HSPA4 Heat shock 70 kDa protein 4, Sus scrofa

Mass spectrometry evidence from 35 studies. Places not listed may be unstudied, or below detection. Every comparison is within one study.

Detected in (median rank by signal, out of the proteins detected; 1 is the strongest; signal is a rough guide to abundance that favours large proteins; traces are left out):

  endometrium — no. 44 of 5100 (1 study)
  IPEC-J2 cells — no. 31 of 2000 (1 study)
  IPEC-J2 cells (Sus scrofa with Salmonella enterica) — no. 34 of 2100 (1 study)
  granulosa cells — no. 72 of 3700 (2 studies, 56 to 89)
  pituitary gland — no. 170 of 6400 (1 study)
  anterior pituitary cells — no. 180 of 6400 (1 study)
  cerebral cortex — no. 260 of 4600 (1 study)
  peripheral blood mononuclear cells — no. 220 of 2800 (1 study)
  right atrium — no. 310 of 5200 (1 study)
  left ventricle — no. 300 of 5000 (1 study)
  left atrium — no. 310 of 5200 (1 study)
  caudate nucleus — no. 310 of 5100 (1 study)
  jejunum (Sus scrofa domesticus with Porcine epidemic diarrhea virus) — no. 160 of 1300 (1 study)
  right ventricle — no. 330 of 5000 (1 study)
  jejunum — no. 200 of 1300 (1 study)
  duodenum — no. 360 of 3500 (1 study)
  airway leukocytes — no. 320 of 2400 (1 study)
  lung lower lobe — no. 370 of 3200 (1 study)
  lung upper lobe — no. 390 of 2900 (1 study)
  jejunum — no. 420 of 3500 (1 study)
  proximal colon — no. 450 of 3500 (1 study)
  lung — no. 520 of 4200 (2 studies, 360 to 670)
  stomach pylorus — no. 440 of 3000 (1 study)
  stomach fundus — no. 420 of 2400 (1 study)
  fermented sausage (Sus scrofa with Lactococcus lactis) — no. 380 of 1900 (1 study)
  heart — no. 320 of 1400 (1 study)
  longissimus dorsi muscle — no. 650 of 5100 (1 study)
  ileum — no. 550 of 3300 (1 study)
  kidney — no. 610 of 3300 (1 study)
  distal colon — no. 620 of 3200 (1 study)
  pancreas — no. 890 of 6500 (2 studies, 850 to 930)
  artery — no. 560 of 2100 (1 study)
  cecum — no. 730 of 3500 (1 study)
  liver — no. 780 of 3700 (2 studies, 600 to 950)
  pancreatic ductal organoids — no. 1200 of 8300 (1 study)
  oocytes — no. 570 of 1700 (1 study)
  heart left ventricle — no. 680 of 2400 (2 studies, 570 to 780)
  small intestine submucosa — no. 510 of 1300 (1 study)
  skeletal muscle — no. 620 of 1900 (2 studies, 470 to 760)
  breast — no. 710 of 2200 (1 study)
  heart — no. 850 of 2400 (1 study)
  lung — no. 1300 of 4600 (1 study)
  vocal fold — no. 760 of 1600 (1 study)
  skeletal muscle — no. 550 of 780 (1 study)
  sperm — no. 770 of 1300 (1 study)

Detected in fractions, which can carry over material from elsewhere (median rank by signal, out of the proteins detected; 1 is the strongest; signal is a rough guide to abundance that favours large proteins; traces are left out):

  liver, cytosol — no. 220 of 1300 (1 study)
  heart, extracellular matrix — no. 140 of 530 (1 study)
  artery, decellularized extracellular matrix — no. 500 of 2400 (1 study)
  kidney, cytosol — no. 460 of 1600 (1 study)